# Heparin cofactor 2 (Serpind1) in Mus musculus

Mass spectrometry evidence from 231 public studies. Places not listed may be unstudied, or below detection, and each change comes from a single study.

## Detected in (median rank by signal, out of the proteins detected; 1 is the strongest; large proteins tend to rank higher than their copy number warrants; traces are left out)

ascites: rank 78 of 1500 (2 studies, 64 to 93)
synovial fluid: rank 140 of 2000 (1 study)
efferent mesenteric lymph: rank 63 of 350 (1 study)
afferent mesenteric lymph: rank 66 of 330 (1 study)
cerebrospinal fluid: rank 120 of 1100 (7 studies, 96 to 180)
amniotic fluid: rank 87 of 530 (1 study)
blood plasma: rank 86 of 440 (19 studies, middle half 71 to 99)
blood serum: rank 82 of 350 (7 studies, 66 to 160)
calvaria: rank 350 of 4600 (1 study)
bronchoalveolar lavage fluid: rank 130 of 620 (4 studies, 95 to 260)
urine: rank 310 of 1300 (2 studies, 140 to 480)
blood plasma (Mus musculus with Candida albicans): rank 240 of 450 (1 study)
tendon: rank 740 of 3000 (2 studies, 550 to 940)
back skin dermis: rank 610 of 1900 (1 study)
feces (microbial community with Mus musculus): rank 420 of 750 (1 study)
paw skin: rank 1300 of 6900 (2 studies, 1200 to 1400)
subcutaneous white adipose tissue: rank 1300 of 6100 (3 studies, 670 to 1400)
adipose tissue: rank 1400 of 6500 (1 study)
subcutaneous adipose tissue: rank 1500 of 6200 (2 studies, 1300 to 1600)
sciatic nerve: rank 1600 of 6400 (5 studies, 1400 to 2800)
femur: rank 1300 of 3700 (2 studies, 160 to 2400)
aorta: rank 1200 of 3600 (5 studies, 1000 to 1900)
pelvis: rank 1600 of 6100 (1 study)
right atrium: rank 1600 of 5500 (1 study)
saliva: rank 1100 of 2700 (1 study)
forearm bone: rank 1700 of 6400 (1 study)
left atrium: rank 1600 of 5500 (1 study)
lung tumor: rank 1500 of 4400 (1 study)
gonadal adipose tissue: rank 1800 of 6400 (1 study)
hippocampal slice culture: rank 970 of 1800 (1 study)
thoracic aorta: rank 2100 of 7900 (1 study)
epididymal white adipose tissue: rank 1600 of 4800 (5 studies, 1200 to 2200)
lung: rank 1900 of 6300 (13 studies, middle half 1500 to 3200)
visceral adipose tissue: rank 1900 of 6300 (2 studies, 1400 to 2400)
skin: rank 1300 of 2600 (4 studies, 810 to 3800)
pancreatic ductal adenocarcinoma xenograft (Homo sapiens with Mus musculus): rank 1300 of 2800 (1 study)
diaphragm: rank 1900 of 6100 (1 study)
ear dermis: rank 1100 of 2000 (1 study)
neuroblastoma tumor: rank 2500 of 8200 (2 studies, 1800 to 3200)
forepaw: rank 1300 of 1800 (1 study)
heart left ventricle: rank 2100 of 5000 (3 studies, 1900 to 2200)
heart: rank 2000 of 4500 (16 studies, middle half 1800 to 2500)
heart infarct border zone: rank 1600 of 2900 (1 study)
bloodstream-form parasites (Trypanosoma brucei brucei with Mus musculus): rank 2200 of 5300 (1 study)
rectus femoris muscle: rank 1600 of 2700 (1 study)
right ventricle: rank 2300 of 5100 (1 study)
soleus muscle: rank 2200 of 4500 (6 studies, 1300 to 2500)
brown adipose tissue: rank 2400 of 5300 (6 studies, 1700 to 3500)
left ventricle: rank 2300 of 4900 (3 studies, 1700 to 3300)
quadriceps muscle: rank 2300 of 4700 (2 studies, 2000 to 2700)
muscle-tendon junction: rank 2100 of 3400 (1 study)
liver: rank 2600 of 5300 (63 studies, middle half 2100 to 2900)
stomach: rank 3300 of 7700 (3 studies, 3200 to 4700)
bone marrow: rank 3300 of 7600 (2 studies, 2800 to 3800)
pancreatic islets: rank 3500 of 8400 (3 studies, 860 to 4700)
dorsal root ganglion: rank 3600 of 8800 (2 studies, 3200 to 4000)
skeletal muscle: rank 2200 of 3300 (9 studies, middle half 1200 to 2200)
ovary: rank 3300 of 6900 (2 studies, 2500 to 4000)
kidney: rank 3300 of 6700 (10 studies, middle half 2800 to 3900)
spinal cord macrophages: rank 3700 of 8400 (1 study)
spleen: rank 3700 of 8100 (5 studies, 2900 to 4700)
testis: rank 3700 of 7800 (4 studies, 2800 to 4800)
gastrocnemius muscle: rank 2700 of 4100 (3 studies, 2100 to 3000)
CD4+ T cells: rank 3700 of 7500 (2 studies, 2200 to 5100)
hepatocytes: rank 3600 of 7100 (2 studies, 2900 to 4200)
gonadal white adipocytes: rank 3900 of 7600 (1 study)
embryo head: rank 4100 of 7400 (1 study)
jejunum: rank 4200 of 7600 (2 studies, 2100 to 6400)
intestine: rank 4200 of 7600 (3 studies, 1800 to 4900)
colon: rank 4600 of 8800 (3 studies, 4600 to 6700)
cerebral cortex: rank 4100 of 6800 (1 study)
pancreas: rank 4300 of 7400 (2 studies, 3900 to 4700)
cardiomyocytes: rank 3800 of 5500 (1 study)
brain: rank 4100 of 6000 (3 studies, 2300 to 4200)
large intestine: rank 4600 of 7300 (1 study)
mammary xenograft tumor (Homo sapiens with Mus musculus): rank 5100 of 8100 (1 study)

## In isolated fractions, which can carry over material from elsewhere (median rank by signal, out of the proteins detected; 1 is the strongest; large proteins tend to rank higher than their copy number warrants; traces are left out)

blood serum, HDL: rank 55 of 610 (1 study)
blood serum, depleted of abundant proteins: rank 72 of 760 (4 studies, 50 to 120)
bone marrow neutrophils, neutrophil extracellular traps (Mus musculus with SFTS virus): rank 180 of 4200 (1 study)
blood plasma, depleted of abundant proteins: rank 52 of 180 (1 study)
blood plasma, extracellular vesicles: rank 200 of 1700 (2 studies, 83 to 320)
blood serum, glycoprotein enrichment: rank 130 of 600 (1 study)
tail tendon, soluble fraction: rank 680 of 2600 (1 study)

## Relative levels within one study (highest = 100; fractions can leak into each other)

right atrium 100, left atrium 97, right ventricle 41, left ventricle 33
liver 100, kidney 64, brain 24
tendon 100, muscle-tendon junction 12, skeletal muscle 10
liver 100, kidney 69, brain 43
subcutaneous white adipose tissue 100, gonadal adipose tissue 62, lung 58, heart 56, down to brain 8
paw skin 100, sciatic nerve 95, dorsal root ganglion 34, dorsal spinal cord 6

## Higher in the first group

DSS colitis day 10 vs healthy, in decellularized extracellular matrix of colon from mice: 6.9-fold (n=5)
DSS colitis day 80 vs healthy, in decellularized extracellular matrix of colon from mice: 3-fold (n=5)
C. rodentium-attached vs non-attached cells, wild-type infection at 6 dpi, in EpCAM+ colonic epithelial cells sorted from distal colon of C57BL/6 mice: 2-fold (n=3)
C. rodentium-attached vs non-attached cells, CRM12 infection at 6 dpi, in EpCAM+ colonic epithelial cells sorted from distal colon of C57BL/6 mice: 1.8-fold (n=3)
treated vs untreated, in distal colon of mice: 4.6-fold (n=8)
microgravity vs artificial 1 g, both during spaceflight, in femoral diaphysis of C57BL/6J mice flown on the International Space Station: 3-fold (n=5)
COX10 knockout vs wild type, in gastrocnemius muscle of adult male mice: 1.7-fold (n=3)
nephrin immunization vs PBS control, in isolated glomeruli from kidneys of mice: 6.2-fold (n=6)
unilateral ureteral obstruction vs sham operation, in kidney of adult mice: 3.3-fold (n=5)
DEN-induced tumor vs saline-treated liver, in mitochondria isolated from liver of adult C3H/HeJ mice: 3.5-fold (n=8)
DEN-induced tumor vs nontumor tissue of DEN-treated mice, in mitochondria isolated from liver of adult C3H/HeJ mice: 2.8-fold (n=9)
hepatocyte Tsc1 knockout with RagA GTP vs wild type, in livers of adult female mice after 24 h fasting: 1.5-fold (n=4)
advanced NASH (fibrotic) vs normal, in liver of mice: 1.9-fold (n=8)
hepatocyte-specific Atg7 knockout vs control, in cytoplasmic fraction of livers from 3-month-old C57BL/6 mice: 1.8-fold
hepatocyte Atg7 knockout with p62 S351A vs control, in cytoplasmic fraction of livers from 3-month-old C57BL/6 mice: 1.6-fold
bleomycin (21 days) vs PBS, in wild type, in lung of adult C57BL/6J mice: 1.5-fold (n=3)
cerulein-induced acute pancreatitis vs sham, in pancreas of mice: 2.7-fold (n=6)
treated vs untreated, in proximal colon of mice: 2.6-fold (n=8)
skin incision vs sham, in skin of mice: 2.7-fold (n=3)
human aromatase overexpression (AROM+) vs wild type, in testis of 11-month-old male mice: 11-fold (n=3)
NHWD870 (4 mg/kg, 3 weeks) vs untreated, in testis of six-week-old male C57 mice: 1.3-fold (n=3)
proximal tubule megalin deletion vs Cre-negative control, before cardiac arrest and CPR, in 24 h urine collections from adult LRP2(fl/fl);apoE-Cre mice: 12-fold (n=2)

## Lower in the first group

activated vs naive, in primary B cells from mouse lymph nodes: quantified only in Naive (n=3)
LPS and IL-4 (24 h) vs naive, in CD19+ B cells sorted from lymph nodes of adult C57BL/6 mice: 3.4-fold (n=3)
anti-CD40 + IL-4 (40 h) vs naive, in B cells purified from lymph nodes of adult C57BL/6 mice: 2.9-fold (n=3)
anti-IgM (40 h) vs naive, in B cells purified from lymph nodes of adult C57BL/6 mice: 8.6-fold (n=3)
anti-IgM + anti-CD40 (40 h) vs naive, in B cells purified from lymph nodes of adult C57BL/6 mice: 6.6-fold (n=3)
anti-IgM + anti-CD40 + IL-4 (40 h) vs naive, in B cells purified from lymph nodes of adult C57BL/6 mice: 6-fold (n=3)
Candida albicans infection vs naive, in wild-type mice, in blood plasma of C57BL/6J wild-type mice: 3.6-fold (n=6)
yeast infection (72 h) vs naive, in wild-type mice, in blood plasma of 8-week-old C57BL/6J wild-type mice: 3.6-fold (n=6)
5 days after Trypanosoma brucei brucei infection vs before infection, in haptoglobin-knockout mice, in blood plasma of haptoglobin-knockout mice: 1.5-fold (n=4)
malaria-associated ARDS at 7 days post-infection vs uninfected control, in DTT/ACN-treated serum of adult male DBA/2 mice: 2.4-fold (n=4)
malaria-associated ARDS at 9 days post-infection vs uninfected control, in DTT/ACN-treated serum of adult male DBA/2 mice: 5.3-fold (n=4)
malaria-associated ARDS at 7 days post-infection vs uninfected control, in TCA/acetone-precipitated serum of adult male DBA/2 mice: 1.9-fold (n=4)
LPS (48 h) vs unchallenged, wild type mice, in bronchoalveolar lavage fluid of mice: 1.6-fold
LPS (48 h) vs unchallenged, mannose receptor knockout mice, in bronchoalveolar lavage fluid of mice: 1.4-fold
germ-free vs conventional microbiota, in cecum of adult female C57BL/6J mice: 7.5-fold (n=7)
wild-type Citrobacter rodentium infection vs uninfected, in intestinal epithelial cells isolated from the colon of mice: 1.3-fold (n=2)
4 weeks vs 1 week of age, in kidney of C57BL/6J mice: 1.5-fold (n=10)
sepsis-associated acute kidney injury vs sepsis without kidney injury, both 24 h after LPS, in kidney of adult male C57BL/6 mice: 1.9-fold (n=6)
4 weeks vs 1 week of age, in liver of C57BL/6J mice: 1.6-fold (n=10)
Suox knockout vs wild type, in liver of mice: 1.9-fold (n=5)
liver-specific Lonp1 knockout vs wild type, in liver of mice: 2.8-fold (n=3)
Adh5 knockout vs wild type, both bleomycin-treated, in lung of adult C57BL/6J mice: 1.3-fold (n=3)
5% protein vs 20% protein diet, both high-carbohydrate, wild type, in white adipose tissue of mice: 1.6-fold (n=4)

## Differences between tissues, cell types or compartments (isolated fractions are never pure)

dorsal spinal cord vs dorsal root ganglia, in Mus musculus: 5.9-fold lower (n=6)
kidney vs brain, in Mus musculus: 2.6-fold higher (n=2)
kidney vs brain, in Mus musculus: 1.6-fold higher (n=2)
left atrium vs left ventricle, in heart tissue of mice: 2.5-fold higher (n=3)
liver vs brain, in Mus musculus: 4.1-fold higher (n=2)
liver vs brain, in Mus musculus: 2.3-fold higher (n=2)
lung vs liver, ZT7, in Mus musculus nuclear extract: 4.4-fold higher (n=3)
right atrium vs right ventricle, in heart tissue of mice: 2.2-fold higher (n=3)
tendon vs central muscle, in soleus muscle of mice, dissected into parts: 9.3-fold higher (n=4)
tendon vs muscle-tendon junction, in soleus muscle of mice, dissected into parts: 8.7-fold higher (n=4)

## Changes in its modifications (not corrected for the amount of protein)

T83 O-GalNAc glycosylation (P49182): Galnt3 knockout vs wild type, in submandibular gland of six-month-old female mice: 1.4-fold higher (n=2)